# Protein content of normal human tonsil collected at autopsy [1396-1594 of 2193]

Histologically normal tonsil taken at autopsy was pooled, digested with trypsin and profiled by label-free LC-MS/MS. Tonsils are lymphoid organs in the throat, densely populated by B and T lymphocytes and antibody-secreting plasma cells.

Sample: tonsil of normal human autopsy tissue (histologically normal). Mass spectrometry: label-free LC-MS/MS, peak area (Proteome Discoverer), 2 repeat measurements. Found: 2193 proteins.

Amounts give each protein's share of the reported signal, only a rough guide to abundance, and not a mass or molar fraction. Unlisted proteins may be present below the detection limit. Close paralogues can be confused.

Gene name,Description,Share (ppm),Seen in
PURA,Transcriptional activator protein Pur-alpha,24,2/2
AKR1C2,Aldo-keto reductase family 1 member C2,24,2/2
PON3,Serum paraoxonase/lactonase 3,24,2/2
PROS1,Vitamin K-dependent protein S,24,2/2
DDX49,Probable ATP-dependent RNA helicase DDX49,24,1/2
NUMA1,Nuclear mitotic apparatus protein 1,24,2/2
RAB21,Ras-related protein Rab-21,24,2/2
CDK9,Cyclin-dependent kinase 9,24,1/2
CDK15,Cyclin-dependent kinase 15,24,1/2
CDK17,Cyclin-dependent kinase 17,24,1/2
CDK18,Cyclin-dependent kinase 18,24,1/2
HCK,Tyrosine-protein kinase HCK,24,1/2
CDK14,Cyclin-dependent kinase 14,24,1/2
CDK4,Cyclin-dependent kinase 4,24,1/2
FGR,Tyrosine-protein kinase Fgr,24,1/2
CDK2,Cyclin-dependent kinase 2,24,1/2
FGFR3,Fibroblast growth factor receptor 3,24,1/2
CDK6,Cyclin-dependent kinase 6,24,1/2
CDK5,Cyclin-dependent kinase 5,24,1/2
FGFR4,Fibroblast growth factor receptor 4,24,1/2
CDK1,Cyclin-dependent kinase 1,24,1/2
PEPD,Xaa-Pro dipeptidase,24,2/2
AP3B1,AP-3 complex subunit beta-1,24,2/2
GIMAP5,GTPase IMAP family member 5,24,2/2
RPS27A,Ubiquitin-ribosomal protein eS31 fusion protein,24,2/2
PCOLCE,Procollagen C-endopeptidase enhancer 1,24,2/2
BCAP31,B-cell receptor-associated protein 31,24,2/2
STAMBP,STAM-binding protein,24,1/2
GORASP2,Golgi reassembly-stacking protein 2,24,1/2
TNNC2,"Troponin C, skeletal muscle",24,2/2
PSMB5,Proteasome subunit beta type-5,24,2/2
IGKV1-27,Immunoglobulin kappa variable 1-27,24,1/2
BOLA2,BolA-like protein 2,23,1/2
UBA3,NEDD8-activating enzyme E1 catalytic subunit,23,1/2
PRKAR2A,cAMP-dependent protein kinase type II-alpha regulatory subunit,23,2/2
RAP2B,Ras-related protein Rap-2b,23,2/2
KIF5B,Kinesin-1 heavy chain,23,2/2
EPPK1,Epiplakin,23,2/2
PMPCB,Mitochondrial-processing peptidase subunit beta,23,2/2
AKAP12,A-kinase anchor protein 12,23,2/2
SURF4,Surfeit locus protein 4,23,1/2
ANXA3,Annexin A3,23,2/2
RSU1,Ras suppressor protein 1,23,2/2
ACTL6A,Actin-like protein 6A,23,1/2
DHRS7,Dehydrogenase/reductase SDR family member 7,23,2/2
LGMN,Legumain,23,1/2
STT3A,Dolichyl-diphosphooligosaccharide--protein glycosyltransferase subunit STT3A,23,1/2
NQO2,Ribosyldihydronicotinamide dehydrogenase [quinone],23,2/2
TSN,Translin,23,2/2
EIF3E,Eukaryotic translation initiation factor 3 subunit E,22,2/2
GPD1L,Glycerol-3-phosphate dehydrogenase 1-like protein,22,1/2
PSMB6,Proteasome subunit beta type-6,22,2/2
SUMO1P1,Small ubiquitin-related modifier 5,22,1/2
EIF3F,Eukaryotic translation initiation factor 3 subunit F,22,2/2
SF1,Splicing factor 1,22,1/2
NUDT5,ADP-sugar pyrophosphatase,22,2/2
NAPRT,Nicotinate phosphoribosyltransferase,22,2/2
SYNGR2,Synaptogyrin-2,22,1/2
TWF1,Twinfilin-1,22,2/2
STMN2,Stathmin-2,22,1/2
MYOT,Myotilin,22,1/2
UGDH,UDP-glucose 6-dehydrogenase,22,1/2
NDUFB11,"NADH dehydrogenase [ubiquinone] 1 beta subcomplex subunit 11, mitochondrial",22,1/2
NUP210,Nuclear pore membrane glycoprotein 210,22,2/2
CIAPIN1,Anamorsin,22,1/2
H6PD,GDH/6PGL endoplasmic bifunctional protein,22,2/2
PCNA,Proliferating cell nuclear antigen,22,2/2
GBP7,Guanylate-binding protein 7,22,1/2
UQCR10,Cytochrome b-c1 complex subunit 9,22,2/2
EML4,Echinoderm microtubule-associated protein-like 4,22,2/2
AFG2A,ATPase family gene 2 protein homolog A,22,2/2
INPP5D,"Phosphatidylinositol 3,4,5-trisphosphate 5-phosphatase 1",22,2/2
C1QB,Complement C1q subcomponent subunit B,22,1/2
SWAP70,Switch-associated protein 70,22,2/2
UBQLN2,Ubiquilin-2,21,2/2
PRCP,Lysosomal Pro-X carboxypeptidase,21,1/2
FIS1,Mitochondrial fission 1 protein,21,2/2
TES,Testin,21,2/2
SUSD2,Sushi domain-containing protein 2,21,1/2
SEPTIN1,Septin-1,21,2/2
TMEM109,Voltage-gated monoatomic cation channel TMEM109,21,1/2
DAZAP1,DAZ-associated protein 1,21,1/2
SNRPF,Small nuclear ribonucleoprotein F,21,2/2
FLOT2,Flotillin-2,21,2/2
COL1A2,Collagen alpha-2(I) chain,21,1/2
YARS1,"Tyrosine--tRNA ligase, cytoplasmic",21,2/2
MNDA,Myeloid cell nuclear differentiation antigen,21,2/2
NDUFB4,NADH dehydrogenase [ubiquinone] 1 beta subcomplex subunit 4,21,2/2
SEPTIN10,Septin-10,21,2/2
VAMP8,Vesicle-associated membrane protein 8,21,2/2
CRIP2,Cysteine-rich protein 2,21,1/2
PRKACB,cAMP-dependent protein kinase catalytic subunit beta,21,2/2
SMARCC1,SWI/SNF complex subunit SMARCC1,21,2/2
SCAMP2,Secretory carrier-associated membrane protein 2,20,2/2
CNBP,CCHC-type zinc finger nucleic acid binding protein,20,2/2
LSP1,Lymphocyte-specific protein 1,20,2/2
COPS2,COP9 signalosome complex subunit 2,20,1/2
CSTF1,Cleavage stimulation factor subunit 1,20,1/2
DSC2,Desmocollin-2,20,1/2
NSFL1C,NSFL1 cofactor p47,20,2/2
DNAJB11,DnaJ homolog subfamily B member 11,20,1/2
ANO5,Anoctamin-5,20,1/2
LAMC1,Laminin subunit gamma-1,20,2/2
CORO7,Coronin-7,20,2/2
KRT10,"Keratin, type I cytoskeletal 10",20,2/2
KRT38,"Keratin, type I cuticular Ha8",20,2/2
KRT36,"Keratin, type I cuticular Ha6",20,2/2
KRT35,"Keratin, type I cuticular Ha5",20,2/2
DNAJC11,DnaJ homolog subfamily C member 11,20,2/2
NCEH1,Neutral cholesterol ester hydrolase 1,20,2/2
CTSZ,Cathepsin Z,20,1/2
IPO7,Importin-7,20,2/2
LONP1,"Lon protease homolog, mitochondrial",20,2/2
DRG1,Developmentally-regulated GTP-binding protein 1,20,2/2
GGT5,Glutathione hydrolase 5 proenzyme,20,2/2
ERLIN2,Erlin-2,20,2/2
ERLIN1,Erlin-1,20,2/2
HSD17B8,(3R)-3-hydroxyacyl-CoA dehydrogenase,20,2/2
IVL,Involucrin,19,2/2
GMPPA,Mannose-1-phosphate guanylyltransferase regulatory subunit alpha,19,2/2
BPGM,Bisphosphoglycerate mutase,19,2/2
TBL2,Transducin beta-like protein 2,19,2/2
UFL1,E3 UFM1-protein ligase 1,19,2/2
FMO3,Flavin-containing monooxygenase 3,19,2/2
ANKRD29,Ankyrin repeat domain-containing protein 29,19,1/2
ANXA11,Annexin A11,19,2/2
SULT1A3,Sulfotransferase 1A3,19,1/2
EIF5B,Eukaryotic translation initiation factor 5B,19,2/2
EIF1B,Eukaryotic translation initiation factor 1b,19,1/2
EIF1,Eukaryotic translation initiation factor 1,19,1/2
PRKCG,Protein kinase C gamma type,19,1/2
PRKCA,Protein kinase C alpha type,19,1/2
PRKCB,Protein kinase C beta type,19,1/2
MTCH2,Mitochondrial carrier homolog 2,19,2/2
SNX1,Sorting nexin-1,19,2/2
DPY30,Protein dpy-30 homolog,19,2/2
NUBP2,Cytosolic Fe-S cluster assembly factor NUBP2,19,2/2
MARCKSL1,MARCKS-related protein,19,2/2
ENDOD1,Endonuclease domain-containing 1 protein,19,2/2
FMC1,Protein FMC1 homolog,19,2/2
SEC31A,Protein transport protein Sec31A,19,2/2
M6PR,Cation-dependent mannose-6-phosphate receptor,19,1/2
NRBP1,Nuclear receptor-binding protein,19,2/2
ADPGK,ADP-dependent glucokinase,19,2/2
RCN1,Reticulocalbin-1,19,1/2
MACF1,"Microtubule-actin cross-linking factor 1, isoforms 1/2/3/4/5",19,2/2
THUMPD1,THUMP domain-containing protein 1,19,1/2
ADISSP,Adipose-secreted signaling protein,19,1/2
SAMD9,Sterile alpha motif domain-containing protein 9,19,1/2
EIF4E,Eukaryotic translation initiation factor 4E,18,2/2
NIBAN1,Protein Niban 1,18,1/2
PRMT1,Protein arginine N-methyltransferase 1,18,2/2
PFAS,Phosphoribosylformylglycinamidine synthase,18,2/2
BZW1,eIF5-mimic protein 2,18,2/2
EIF4B,Eukaryotic translation initiation factor 4B,18,1/2
EHD4,EH domain-containing protein 4,18,2/2
MT1H,Metallothionein-1H,18,1/2
CYBB,NADPH oxidase 2,18,2/2
SNX3,Sorting nexin-3,18,2/2
NUCKS1,Nuclear ubiquitous casein and cyclin-dependent kinase substrate 1,18,1/2
DNAJC9,DnaJ homolog subfamily C member 9,18,1/2
MAGOH,Protein mago nashi homolog,18,1/2
NUCB2,Nucleobindin-2,18,1/2
ATP5MK,"ATP synthase F(0) complex subunit k, mitochondrial",18,1/2
COPE,Coatomer subunit epsilon,18,1/2
FAM98A,Protein FAM98A,18,1/2
MTA3,Metastasis-associated protein MTA3,18,2/2
MTA1,Metastasis-associated protein MTA1,18,2/2
SUMF2,Inactive C-alpha-formylglycine-generating enzyme 2,18,1/2
EPB41,Protein 4.1,18,2/2
PPP4C,Serine/threonine-protein phosphatase 4 catalytic subunit,18,1/2
RPL37A,Large ribosomal subunit protein eL43,18,2/2
YBX1,Y-box-binding protein 1,17,2/2
SGTA,Small glutamine-rich tetratricopeptide repeat-containing protein alpha,17,1/2
HPCAL1,Hippocalcin-like protein 1,17,2/2
HCFC1,Host cell factor 1,17,1/2
PSMC1,26S proteasome regulatory subunit 4,17,2/2
TRAM1,Translocating chain-associated membrane protein 1,17,1/2
PRPSAP1,Phosphoribosyl pyrophosphate synthase-associated protein 1,17,1/2
CLCA4,Calcium-activated chloride channel regulator 4,17,2/2
IVD,"Isovaleryl-CoA dehydrogenase, mitochondrial",17,2/2
ITGB1,Integrin beta-1,17,2/2
SH3GLB1,Endophilin-B1,17,1/2
FMNL1,Formin-like protein 1,17,2/2
ABCE1,ATP-binding cassette sub-family E member 1,17,2/2
PPP1R7,Protein phosphatase 1 regulatory subunit 7,17,1/2
C8A,Complement component C8 alpha chain,17,1/2
EML3,Echinoderm microtubule-associated protein-like 3,16,1/2
ANKFY1,Rabankyrin-5,16,1/2
THYN1,Thymocyte nuclear protein 1,16,2/2
ATL3,Atlastin-3,16,2/2
SRSF11,Serine/arginine-rich splicing factor 11,16,2/2
IGKV4-1,Immunoglobulin kappa variable 4-1,16,2/2
VAPA,Vesicle-associated membrane protein-associated protein A,16,2/2
PSMD3,26S proteasome non-ATPase regulatory subunit 3,16,2/2
TOP2A,DNA topoisomerase 2-alpha,16,2/2
SHMT2,"Serine hydroxymethyltransferase, mitochondrial",16,2/2
ITGAM,Integrin alpha-M,16,2/2
PPP3CC,Serine/threonine-protein phosphatase 2B catalytic subunit gamma isoform,16,1/2